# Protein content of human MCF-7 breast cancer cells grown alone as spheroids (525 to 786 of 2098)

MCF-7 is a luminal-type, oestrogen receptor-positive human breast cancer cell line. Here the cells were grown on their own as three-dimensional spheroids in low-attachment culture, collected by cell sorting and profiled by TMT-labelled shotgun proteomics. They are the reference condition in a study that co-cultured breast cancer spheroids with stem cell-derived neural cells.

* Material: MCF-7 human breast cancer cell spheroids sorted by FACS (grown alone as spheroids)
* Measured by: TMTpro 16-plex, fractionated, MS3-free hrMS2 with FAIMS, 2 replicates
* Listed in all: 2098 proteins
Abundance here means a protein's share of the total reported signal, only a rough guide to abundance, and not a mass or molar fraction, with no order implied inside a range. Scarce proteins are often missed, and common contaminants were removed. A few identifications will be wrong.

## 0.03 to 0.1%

| Symbol | Accession | Protein |
| --- | --- | --- |
| A0A096LPI6 | A0A096LPI6 | Utp12 domain-containing protein |
| ABAT | P80404 | 4-aminobutyrate aminotransferase, mitochondrial |
| ACO1 | P21399 | Cytoplasmic aconitate hydratase |
| ACTR1A | P61163 | Alpha-centractin |
| AHCYL1 | O43865 | S-adenosylhomocysteine hydrolase-like protein 1 |
| AHSA1 | O95433 | Activator of 90 kDa heat shock protein ATPase homolog 1 |
| AIMP1 | Q12904 | Aminoacyl tRNA synthase complex-interacting multifunctional protein 1 |
| AK1 | P00568 | Adenylate kinase isoenzyme 1 |
| AKR1A1 | P14550 | Aldo-keto reductase family 1 member A1 |
| AKR1C3 | P42330 | Aldo-keto reductase family 1 member C3 |
| ALDH4A1 | P30038 | Delta-1-pyrroline-5-carboxylate dehydrogenase, mitochondrial |
| ANP32E | Q9BTT0 | Acidic leucine-rich nuclear phosphoprotein 32 family member E |
| AP1B1 | Q10567 | AP-1 complex subunit beta-1 |
| ASNS | P08243 | Asparagine synthetase [glutamine-hydrolyzing] |
| ATP6V1A | P38606 | V-type proton ATPase catalytic subunit A |
| BCLAF1 | Q9NYF8 | Bcl-2-associated transcription factor 1 |
| CAPZA1 | P52907 | F-actin-capping protein subunit alpha-1 |
| CBX1 | P83916 | Chromobox protein homolog 1 |
| CD59 | P13987 | CD59 glycoprotein |
| CIRBP | Q14011 | Cold-inducible RNA-binding protein |
| CKB | P12277 | Creatine kinase B-type |
| CKMT1A | P12532 | Creatine kinase U-type, mitochondrial |
| CMBL | Q96DG6 | Carboxymethylenebutenolidase homolog |
| COMT | P21964 | Catechol O-methyltransferase |
| CRABP1 | P29762 | Cellular retinoic acid-binding protein 1 |
| CRKL | P46109 | Crk-like protein |
| CSTB | P04080 | Cystatin-B |
| CTBP1 | Q13363 | C-terminal-binding protein 1 |
| DLAT | P10515 | Dihydrolipoyllysine-residue acetyltransferase component of pyruvate dehydrogenase complex, mitochondrial |
| DNAJA1 | P31689 | DnaJ homolog subfamily A member 1 |
| DNPEP | Q9ULA0 | Aspartyl aminopeptidase |
| EDF1 | O60869 | Endothelial differentiation-related factor 1 |
| EIF3J | O75822 | Eukaryotic translation initiation factor 3 subunit J |
| EIF4B | P23588 | Eukaryotic translation initiation factor 4B |
| ETF1 | P62495 | Eukaryotic peptide chain release factor subunit 1 |
| FUBP3 | Q96I24 | Far upstream element-binding protein 3 |
| GALK1 | P51570 | Galactokinase |
| GFPT1 | Q06210 | Glutamine--fructose-6-phosphate aminotransferase [isomerizing] 1 |
| GGCT | O75223 | Gamma-glutamylcyclotransferase |
| GLOD4 | Q9HC38 | Glyoxalase domain-containing protein 4 |
| GNAS | Q5JWF2 | Guanine nucleotide-binding protein G(s) subunit alpha isoforms XLas |
| GNB2 | P62879 | Guanine nucleotide-binding protein G(I)/G(S)/G(T) subunit beta-2 |
| GPD1L | Q8N335 | Glycerol-3-phosphate dehydrogenase 1-like protein |
| GRIPAP1 | Q4V328 | GRIP1-associated protein 1 |
| GSTK1 | Q9Y2Q3 | Glutathione S-transferase kappa 1 |
| GSTZ1 | O43708 | Maleylacetoacetate isomerase |
| HADHB | P55084 | Trifunctional enzyme subunit beta, mitochondrial |
| HCFC1 | P51610 | Host cell factor 1 |
| HEBP2 | Q9Y5Z4 | Heme-binding protein 2 |
| HINT1 | P49773 | Adenosine 5'-monophosphoramidase HINT1 |
| HNRNPA0 | Q13151 | Heterogeneous nuclear ribonucleoprotein A0 |
| HNRNPH3 | P31942 | Heterogeneous nuclear ribonucleoprotein H3 |
| IARS1 | P41252 | Isoleucine--tRNA ligase, cytoplasmic |
| IARS2 | Q9NSE4 | Isoleucine--tRNA ligase, mitochondrial |
| KTN1 | Q86UP2 | Kinectin |
| LACTB2 | Q53H82 | Endoribonuclease LACTB2 |
| LGALS1 | P09382 | Galectin-1 |
| LONP1 | P36776 | Lon protease homolog, mitochondrial |
| MACROH2A1 | O75367 | Core histone macro-H2A.1 |
| MAPK1 | P28482 | Mitogen-activated protein kinase 1 |
| MCM2 | P49736 | DNA replication licensing factor MCM2 |
| MCM6 | Q14566 | DNA replication licensing factor MCM6 |
| MCTS1 | Q9ULC4 | Malignant T-cell-amplified sequence 1 |
| MSI2 | Q96DH6 | RNA-binding protein Musashi homolog 2 |
| MSN | P26038 | Moesin |
| MTPN | P58546 | Myotrophin |
| MYL12B | O14950 | Myosin regulatory light chain 12B |
| MYOF | Q9NZM1 | Myoferlin |
| NENF | Q9UMX5 | Neudesin |
| NIBAN2 | Q96TA1 | Protein Niban 2 |
| NPEPL1 | Q8NDH3 | Probable aminopeptidase NPEPL1 |
| NSFL1C | Q9UNZ2 | NSFL1 cofactor p47 |
| NUCB2 | P80303 | Nucleobindin-2 |
| NUDT21 | O43809 | Cleavage and polyadenylation specificity factor subunit 5 |
| OAT | P04181 | Ornithine aminotransferase, mitochondrial |
| OXSR1 | O95747 | Serine/threonine-protein kinase OSR1 |
| PAK2 | Q13177 | Serine/threonine-protein kinase PAK 2 |
| PC | P11498 | Pyruvate carboxylase, mitochondrial |
| PCBD1 | P61457 | Pterin-4-alpha-carbinolamine dehydratase |
| PCBP2 | Q15366 | Poly(rC)-binding protein 2 |
| PDAP1 | Q13442 | 28 kDa heat- and acid-stable phosphoprotein |
| PDCD5 | O14737 | Programmed cell death protein 5 |
| PDLIM5 | Q96HC4 | PDZ and LIM domain protein 5 |
| PGLS | O95336 | 6-phosphogluconolactonase |
| PHF5A | Q7RTV0 | PHD finger-like domain-containing protein 5A |
| PPP1R7 | Q15435 | Protein phosphatase 1 regulatory subunit 7 |
| PRKAR1A | P10644 | cAMP-dependent protein kinase type I-alpha regulatory subunit |
| PRPH | P41219 | Peripherin |
| PSMB4 | P28070 | Proteasome subunit beta type-4 |
| PSMB6 | P28072 | Proteasome subunit beta type-6 |
| PSMD4 | P55036 | 26S proteasome non-ATPase regulatory subunit 4 |
| PTBP1 | P26599 | Polypyrimidine tract-binding protein 1 |
| PTBP3 | O95758 | Polypyrimidine tract-binding protein 3 |
| PUF60 | Q9UHX1 | Poly(U)-binding-splicing factor PUF60 |
| RAB4B | P61018 | Ras-related protein Rab-4B |
| RAB5C | P51148 | Ras-related protein Rab-5C |
| RALY | Q9UKM9 | RNA-binding protein Raly |
| RBM14 | Q96PK6 | RNA-binding protein 14 |
| RHOC | P08134 | Rho-related GTP-binding protein RhoC |
| RPL11 | P62913 | Large ribosomal subunit protein uL5 |
| RPL22 | P35268 | Large ribosomal subunit protein eL22 |
| RPL27 | P61353 | Large ribosomal subunit protein eL27 |
| RPL27A | P46776 | Large ribosomal subunit protein uL15 |
| RPL6 | Q02878 | Large ribosomal subunit protein eL6 |
| RPLP1 | P05386 | Large ribosomal subunit protein P1 |
| RPS10 | P46783 | Small ribosomal subunit protein eS10 |
| RPS18 | P62269 | Small ribosomal subunit protein uS13 |
| RPS4X | P62701 | Small ribosomal subunit protein eS4, X isoform |
| RPS8 | P62241 | Small ribosomal subunit protein eS8 |
| RTCB | Q9Y3I0 | RNA-splicing ligase RtcB homolog |
| RUVBL1 | Q9Y265 | RuvB-like 1 |
| SAE1 | Q9UBE0 | SUMO-activating enzyme subunit 1 |
| SAFB2 | Q14151 | Scaffold attachment factor B2 |
| SAR1B | Q9Y6B6 | Small COPII coat GTPase SAR1B |
| SEC13 | P55735 | Protein SEC13 homolog |
| SEC16A | O15027 | Protein transport protein Sec16A |
| SEPTIN2 | Q15019 | Septin-2 |
| SERBP1 | Q8NC51 | SERPINE1 mRNA-binding protein 1 |
| SGTA | O43765 | Small glutamine-rich tetratricopeptide repeat-containing protein alpha |
| SKP1 | P63208 | S-phase kinase-associated protein 1 |
| SMARCC2 | Q8TAQ2 | SWI/SNF complex subunit SMARCC2 |
| SNRNP70 | P08621 | U1 small nuclear ribonucleoprotein 70 kDa |
| SNRPF | P62306 | Small nuclear ribonucleoprotein F |
| SNX2 | O60749 | Sorting nexin-2 |
| SNX6 | Q9UNH7 | Sorting nexin-6 |
| SRM | P19623 | Spermidine synthase |
| SRP9 | P49458 | Signal recognition particle 9 kDa protein |
| SRRT | Q9BXP5 | Serrate RNA effector molecule homolog |
| SRSF6 | Q13247 | Serine/arginine-rich splicing factor 6 |
| SRSF7 | Q16629 | Serine/arginine-rich splicing factor 7 |
| STAT1 | P42224 | Signal transducer and activator of transcription 1-alpha/beta |
| STAT3 | P40763 | Signal transducer and activator of transcription 3 |
| STRAP | Q9Y3F4 | Serine-threonine kinase receptor-associated protein |
| STUB1 | Q9UNE7 | E3 ubiquitin-protein ligase CHIP |
| SUCLG2 | Q96I99 | Succinate--CoA ligase [GDP-forming] subunit beta, mitochondrial |
| SUPT16H | Q9Y5B9 | FACT complex subunit SPT16 |
| SYAP1 | Q96A49 | Synapse-associated protein 1 |
| TAF15 | Q92804 | TATA-binding protein-associated factor 2N |
| TARDBP | Q13148 | TAR DNA-binding protein 43 |
| TCERG1 | O14776 | Transcription elongation regulator 1 |
| TES | Q9UGI8 | Testin |
| THRAP3 | Q9Y2W1 | Thyroid hormone receptor-associated protein 3 |
| TPT1 | P13693 | Translationally-controlled tumor protein |
| TTLL12 | Q14166 | Tubulin--tyrosine ligase-like protein 12 |
| TXNL1 | O43396 | Thioredoxin-like protein 1 |
| U2AF2 | P26368 | Splicing factor U2AF 65 kDa subunit |
| UBE2L3 | P68036 | Ubiquitin-conjugating enzyme E2 L3 |
| UQCRC1 | P31930 | Cytochrome b-c1 complex subunit 1, mitochondrial |
| USP14 | P54578 | Ubiquitin carboxyl-terminal hydrolase 14 |
| VDAC1 | P21796 | Non-selective voltage-gated ion channel VDAC1 |
| YBX3 | P16989 | Y-box-binding protein 3 |

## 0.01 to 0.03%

| Symbol | Accession | Protein |
| --- | --- | --- |
| ACADM | P11310 | Medium-chain specific acyl-CoA dehydrogenase, mitochondrial |
| ADH5 | P11766 | Alcohol dehydrogenase class-3 |
| AFG2A | Q8NB90 | ATPase family gene 2 protein homolog A |
| ALDH18A1 | P54886 | Delta-1-pyrroline-5-carboxylate synthase |
| ANXA5 | P08758 | Annexin A5 |
| AP2A1 | O95782 | AP-2 complex subunit alpha-1 |
| ARF6 | P62330 | ADP-ribosylation factor 6 |
| ARL3 | P36405 | ADP-ribosylation factor-like protein 3 |
| ARPC1B | O15143 | Actin-related protein 2/3 complex subunit 1B |
| ARPC4 | P59998 | Actin-related protein 2/3 complex subunit 4 |
| ASAH1 | Q13510 | Acid ceramidase |
| BLVRB | P30043 | Flavin reductase (NADPH) |
| CARS1 | P49589 | Cysteine--tRNA ligase, cytoplasmic |
| CDV3 | Q9UKY7 | Protein CDV3 homolog |
| CNDP2 | Q96KP4 | Cytosolic non-specific dipeptidase |
| CNN3 | Q15417 | Calponin-3 |
| CTNNA1 | P35221 | Catenin alpha-1 |
| CTNND1 | O60716 | Catenin delta-1 |
| DDAH1 | O94760 | N(G),N(G)-dimethylarginine dimethylaminohydrolase 1 |
| DDX1 | Q92499 | ATP-dependent RNA helicase DDX1 |
| DDX46 | Q7L014 | Probable ATP-dependent RNA helicase DDX46 |
| DDX5 | P17844 | Probable ATP-dependent RNA helicase DDX5 |
| DNAJB11 | Q9UBS4 | DnaJ homolog subfamily B member 11 |
| DYNLL1 | P63167 | Dynein light chain 1, cytoplasmic |
| EIF4H | Q15056 | Eukaryotic translation initiation factor 4H |
| ELAVL1 | Q15717 | ELAV-like protein 1 |
| EPS15L1 | Q9UBC2 | Epidermal growth factor receptor substrate 15-like 1 |
| H3C15 | Q71DI3 | Histone H3.2 |
| HEATR6 | Q6AI08 | HEAT repeat-containing protein 6 |
| HMGB2 | P26583 | High mobility group protein B2 |
| IDH3A | P50213 | Isocitrate dehydrogenase [NAD] subunit alpha, mitochondrial |
| IDH3B | O43837 | Isocitrate dehydrogenase [NAD] subunit beta, mitochondrial |
| INPPL1 | O15357 | Phosphatidylinositol 3,4,5-trisphosphate 5-phosphatase 2 |
| ITGB1 | P05556 | Integrin beta-1 |
| KIF5B | P33176 | Kinesin-1 heavy chain |
| LANCL1 | O43813 | Glutathione S-transferase LANCL1 |
| LGALS3BP | Q08380 | Galectin-3-binding protein |
| LMNB2 | Q03252 | Lamin-B2 |
| LSM14A | Q8ND56 | Protein LSM14 homolog A |
| MAGED2 | Q9UNF1 | Melanoma-associated antigen D2 |
| MCM4 | P33991 | DNA replication licensing factor MCM4 |
| MSH2 | P43246 | DNA mismatch repair protein Msh2 |
| MYL6B | P14649 | Myosin light chain 6B |
| NACA | E9PAV3 | Nascent polypeptide-associated complex subunit alpha, muscle-specific form |
| NARS1 | O43776 | Asparagine--tRNA ligase, cytoplasmic |
| NEDD8 | Q15843 | Ubiquitin-like protein NEDD8 |
| NRDC | O43847 | Nardilysin |
| NUCKS1 | Q9H1E3 | Nuclear ubiquitous casein and cyclin-dependent kinase substrate 1 |
| NUP214 | P35658 | Nuclear pore complex protein Nup214 |
| NUP93 | Q8N1F7 | Nuclear pore complex protein Nup93 |
| PAPSS2 | O95340 | Bifunctional 3'-phosphoadenosine 5'-phosphosulfate synthase 2 |
| PBDC1 | Q9BVG4 | Protein PBDC1 |
| PEA15 | Q15121 | Astrocytic phosphoprotein PEA-15 |
| PFDN2 | Q9UHV9 | Prefoldin subunit 2 |
| PPIF | P30405 | Peptidyl-prolyl cis-trans isomerase F, mitochondrial |
| PPP6R3 | Q5H9R7 | Serine/threonine-protein phosphatase 6 regulatory subunit 3 |
| PSMB2 | P49721 | Proteasome subunit beta type-2 |
| PSMB5 | P28074 | Proteasome subunit beta type-5 |
| PSMB7 | Q99436 | Proteasome subunit beta type-7 |
| PSMC1 | P62191 | 26S proteasome regulatory subunit 4 |
| PSMD5 | Q16401 | 26S proteasome non-ATPase regulatory subunit 5 |
| PSMD8 | P48556 | 26S proteasome non-ATPase regulatory subunit 8 |
| PTPA | Q15257 | Serine/threonine-protein phosphatase 2A activator |
| RAB6A | P20340 | Ras-related protein Rab-6A |
| RAD50 | Q92878 | DNA repair protein RAD50 |
| RANBP2 | P49792 | E3 SUMO-protein ligase RanBP2 |
| RBMX | P38159 | RNA-binding motif protein, X chromosome |
| RCN1 | Q15293 | Reticulocalbin-1 |
| RPL12 | P30050 | Large ribosomal subunit protein uL11 |
| RPL17 | P18621 | Large ribosomal subunit protein uL22 |
| RPL18 | Q07020 | Large ribosomal subunit protein eL18 |
| RPL24 | P83731 | Large ribosomal subunit protein eL24 |
| RPL26L1 | Q9UNX3 | Ribosomal protein uL24-like |
| RPL3 | P39023 | Large ribosomal subunit protein uL3 |
| RPL32 | P62910 | Large ribosomal subunit protein eL32 |
| RPL9 | P32969 | Large ribosomal subunit protein uL6 |
| RPS11 | P62280 | Small ribosomal subunit protein uS17 |
| RPS6 | P62753 | Small ribosomal subunit protein eS6 |
| S100A10 | P60903 | Protein S100-A10 |
| SBDS | Q9Y3A5 | Ribosome maturation protein SBDS |
| SCARB2 | Q14108 | Lysosome membrane protein 2 |
| SEPTIN7 | Q16181 | Septin-7 |
| SEPTIN9 | Q9UHD8 | Septin-9 |
| SERPINB6 | P35237 | Serpin B6 |
| SH3GLB2 | Q9NR46 | Endophilin-B2 |
| SNRNP40 | Q96DI7 | U5 small nuclear ribonucleoprotein 40 kDa protein |
| SNRPD1 | P62314 | Small nuclear ribonucleoprotein Sm D1 |
| SNRPE | P62304 | Small nuclear ribonucleoprotein E |
| SQSTM1 | Q13501 | Sequestosome-1 |
| SSBP1 | Q04837 | Single-stranded DNA-binding protein, mitochondrial |
| STAMBP | O95630 | STAM-binding protein |
| TCEAL3 | Q969E4 | Transcription elongation factor A protein-like 3 |
| TFG | Q92734 | Protein TFG |
| TJP2 | Q9UDY2 | Tight junction protein 2 |
| TPP1 | O14773 | Tripeptidyl-peptidase 1 |
| TRAP1 | Q12931 | Heat shock protein 75 kDa, mitochondrial |
| TRIM33 | Q9UPN9 | E3 ubiquitin-protein ligase TRIM33 |
| TUBA1C | Q9BQE3 | Tubulin alpha-1C chain |
| TXNDC17 | Q9BRA2 | Thioredoxin domain-containing protein 17 |
| UBA2 | Q9UBT2 | SUMO-activating enzyme subunit 2 |
| UBE2I | P63279 | SUMO-conjugating enzyme UBC9 |
| UBE2M | P61081 | NEDD8-conjugating enzyme Ubc12 |
| UBE2Z | Q9H832 | Ubiquitin-conjugating enzyme E2 Z |
| UFC1 | Q9Y3C8 | Ubiquitin-fold modifier-conjugating enzyme 1 |
| UQCRC2 | P22695 | Cytochrome b-c1 complex subunit 2, mitochondrial |
| VBP1 | P61758 | Prefoldin subunit 3 |
| VPS26A | O75436 | Vacuolar protein sorting-associated protein 26A |
| XPOT | O43592 | Exportin-T |
| YBX1 | P67809 | Y-box-binding protein 1 |
| YWHAG | P61981 | 14-3-3 protein gamma |
| YWHAH | Q04917 | 14-3-3 protein eta |